## Homo sapiens Cilia- and flagella-associated protein 410 (CFAP410)

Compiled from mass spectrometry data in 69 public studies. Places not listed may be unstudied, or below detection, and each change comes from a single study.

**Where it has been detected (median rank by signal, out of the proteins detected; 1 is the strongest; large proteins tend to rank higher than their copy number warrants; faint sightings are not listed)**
  NT2-D1 cells | no. 790 of 4800 (1 study)
  MD55A3 cells | no. 1400 of 7700 (1 study)
  sperm | no. 1200 of 4000 (7 studies, 860 to 1500)
  skin fibroblasts | no. 2200 of 7300 (2 studies, 1100 to 3400)
  VL-17A cells | no. 2400 of 6100 (1 study)
  heart left ventricle | no. 2400 of 5500 (1 study)
  soleus muscle | no. 2700 of 5800 (1 study)
  mesenchymal stem cells | no. 3200 of 6300 (1 study)
  medulloblastoma tumor | no. 4100 of 8300 (1 study)
  RCC4 cells | no. 3600 of 6300 (1 study)
  testis | no. 3600 of 5700 (1 study)
  T-REx-293 cells | no. 4500 of 8900 (1 study)
  mobilized peripheral blood CD34+ cells | no. 4400 of 8300 (1 study)
  HFFF2 cells | no. 4000 of 6700 (1 study)
  iPSC-derived midbrain progenitor cells | no. 4100 of 6700 (1 study)
  LNCaP AI cells | no. 4100 of 6700 (1 study)
  germinal vesicle oocytes | no. 4000 of 6000 (1 study)
  medulloblastoma | no. 4500 of 7700 (2 studies, 4000 to 5000)
  induced neurons | no. 4900 of 8100 (2 studies, 3500 to 6300)
  fibroblasts | no. 4700 of 7300 (1 study)
  WM239A cells | no. 4700 of 7200 (1 study)
  fibroblasts (Homo sapiens with Murine respirovirus) | no. 4800 of 7300 (1 study)
  MM.1S cells | no. 5100 of 8300 (1 study)
  HepG2 cells | no. 4800 of 7300 (3 studies, 2400 to 4900)
  leukemic stem/progenitor cells | no. 5000 of 7800 (1 study)
  VCaP cells | no. 4800 of 7100 (1 study)
  HEK293 cells | no. 5200 of 7700 (5 studies, 3600 to 6900)
  Merkel cell carcinoma xenograft tumor (Homo sapiens with Mus musculus) | no. 6200 of 11000 (1 study)
  HMy2.C1R cells | no. 5400 of 7700 (1 study)
  prefrontal cortex | no. 5700 of 8500 (1 study)
  Huh7 cells | no. 6800 of 9800 (3 studies, 5400 to 7600)
  SK-MEL-28 cells | no. 7300 of 11000 (1 study)

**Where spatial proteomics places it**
  cytosol | SGBS adipocytes

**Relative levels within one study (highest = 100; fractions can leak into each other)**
  MDA-MB-157 cells 100, BT-20 cells 96, HCC1419 cells 90, HCC1143 cells 78, down to SUM149PT cells 57

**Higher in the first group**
  osteogenic induction for 14 days vs growth medium (day 0), mock control cells [human ASC/TERT1 adipose-derived mesenchymal stem cells carrying an empty vector]: 1.7-fold (n=3)
  osteogenic induction for 14 days vs growth medium (day 0), control shRNA cells [human ASC/TERT1 adipose-derived mesenchymal stem cells carrying a control shRNA vector]: 1.9-fold (n=3)
  5 µM FRB44 vs untreated [patient-derived GNS166 glioma stem cells cultured as adherent neural stem cell cultures]: 2.7-fold (n=4)
  gefitinib-resistant HCC827/GR vs parental HCC827 [human HCC827 lung adenocarcinoma cells]: quantified only in GR resistant (n=3)
  serum starvation (0.01% FBS, 1 day) vs complete medium [proliferative early-passage human IMR90 lung fibroblasts]: 1.7-fold (n=3)
  Ngn2-induced neurons (18 days) vs hiPSCs [human hiPSC-derived Ngn2-induced neurons vs human hiPSCs]: 3-fold (n=2)
  day 7 of neuronal induction vs undifferentiated iPSCs [human iPSC-derived cells carrying doxycycline-inducible NGN2, cultured feeder-free]: 1.6-fold (n=3)
  day 14 of neuronal induction vs undifferentiated iPSCs [human iPSC-derived cells carrying doxycycline-inducible NGN2, cultured feeder-free]: 4.5-fold (n=3)
  day 10 of neuronal differentiation vs undifferentiated iPSCs [human KOLF2.1J iPSCs differentiated into neurons in culture]: 2-fold (n=5)
  day 14 of neuronal differentiation vs undifferentiated iPSCs [human KOLF2.1J iPSCs differentiated into neurons in culture]: 1.6-fold (n=5)
  day 21 of neuronal differentiation vs undifferentiated iPSCs [human KOLF2.1J iPSCs differentiated into neurons in culture]: 3.1-fold (n=5)
  day 28 of neuronal differentiation vs undifferentiated iPSCs [human KOLF2.1J iPSCs differentiated into neurons in culture]: 3.2-fold (n=5)
  IFN-γ (48 h) vs no IFN-γ, both with negative control siRNA [human NCI-H1944 lung adenocarcinoma cells]: 1.4-fold (n=3)
  doxycycline-induced CDS2 knockout vs DMSO vehicle [human OMM2.5 uveal melanoma cells expressing Cas9 with a doxycycline-inducible CDS2 sgRNA]: 1.3-fold (n=3)
  day 3 vs day 0 of neuronal induction, 2D culture [human ReNcell neural stem cells differentiated into neurons]: 1.5-fold (n=2)
  day 8 vs day 0 of neuronal induction, 2D culture [human ReNcell neural stem cells differentiated into neurons]: 1.6-fold (n=2)
  day 18 vs day 0 of neuronal induction, 2D culture [human ReNcell neural stem cells differentiated into neurons]: 1.7-fold (n=2)
  day 8 vs day 0 of neuronal induction, 3D culture [human ReNcell neural stem cells differentiated into neurons]: 1.6-fold (n=2)
  day 18 vs day 0 of neuronal induction, 3D culture [human ReNcell neural stem cells differentiated into neurons]: 1.5-fold (n=2)

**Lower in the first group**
  alpha variant SARS-CoV-2 (7 days) vs not infected [human Calu-3 lung adenocarcinoma cells]: 1.4-fold (n=3)
  differentiated cells vs stem cells [differentiated epithelial cells of human colon organoids grown in vitro vs stem cells of human colon organoids grown in vitro]: 2-fold (n=3)
  STIL vs FOXJ1-negative epithelium [laser-microdissected epithelial cells from human fallopian tube lesions and high-grade serous carcinoma]: 2.1-fold (n=8)
  invasive carcinoma vs FOXJ1-negative epithelium [laser-microdissected epithelial cells from human fallopian tube lesions and high-grade serous carcinoma]: 2.7-fold (n=6)
  hypoxia (1% O2, 1 week) vs normoxia (21% O2) [human HEK293 wild-type cells]: 1.5-fold (n=3)
  iPSC 201B7 vs parental dermal fibroblasts [human induced pluripotent stem cells 201B7 vs human dermal fibroblasts HDF1388 in culture]: 2-fold (n=3)
  E14 (1 µM, 18 h) vs DMSO [human MM.1S multiple myeloma cells]: 1.7-fold (n=4)
  JNJ-64619178 plus indisulam (96 h) vs DMSO [human PSN1 pancreatic cancer cells]: 2.9-fold (n=8)
  differentiated vs undifferentiated, wild type [human SH-SY5Y neuroblastoma cells]: 1.6-fold (n=3)
  TBXT-inhibiting DARPin D4 vs control DARPin E3_5, both with IGFBP3 knockout [human UM-Chor1 chordoma cells expressing Cas9]: 1.6-fold (n=3)

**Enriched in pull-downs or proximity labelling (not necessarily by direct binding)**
  FLAG-DICER pull-down vs empty vector pull-down, both with control siRNA [anti-FLAG pull-downs from human cultured cells]: quantified only in DICER siCTRL (n=3)
  anti-IGF2BP3 pull-down vs control IgG, DMSO vehicle [anti-IGF2BP3 or control IgG immunoprecipitates from human HCT116 cells]: 55-fold (n=3)
  anti-IGF2BP3 pull-down vs control IgG, tunicamycin [anti-IGF2BP3 or control IgG immunoprecipitates from human HCT116 cells]: 46-fold (n=3)
  anti-IGF2BP3 pull-down with RNase wash vs control IgG, DMSO vehicle [anti-IGF2BP3 or control IgG immunoprecipitates from human HCT116 cells]: 94-fold (n=3)
  APEX2-ULK1 vs APEX2 alone, both with non-targeting siRNA [APEX2 proximity-labelling streptavidin pull-downs from human HEK293 Flp-In T-REx cells]: quantified only in APEX2-ULK1, control siRNA (n=3)
  H1.2 pull-down vs empty beads [Strep-Tactin pull-downs from human HEK293T cell lysate]: quantified only in H1.2 (n=3)

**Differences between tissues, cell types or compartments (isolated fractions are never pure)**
  FOXJ1-positive vs FOXJ1-negative epithelium [laser-microdissected epithelial cells from human fallopian tube lesions and high-grade serous carcinoma]: 2.5-fold higher (n=25)

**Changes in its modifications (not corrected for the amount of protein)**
  S136 phosphorylation (O43822): 8 days vs 0 min of differentiation [human pluripotent stem cells differentiating into cerebral organoids]: 1.6-fold higher (n=4)
  S177 phosphorylation (O43822): differentiated adipocytes (solvent) vs preadipocytes [differentiated human SGBS adipocytes at day 12 vs human SGBS preadipocytes]: quantified only in solvent (n=4)
  S201 phosphorylation (O43822): 10% serum (10 min) vs untreated [human cardiac myocytes (HCM) in culture]: 6.6-fold higher (n=4)
  S203 phosphorylation (O43822): 10% serum (10 min) vs untreated [human DLD-1 cells]: 33-fold higher (n=4)
  S203 phosphorylation (O43822): 10% serum (10 min) vs untreated [human HepG2 cells]: 15-fold higher (n=4)
  S203 phosphorylation (O43822): 10% serum (10 min) vs untreated [human ML-1 cells]: 33-fold lower (n=4)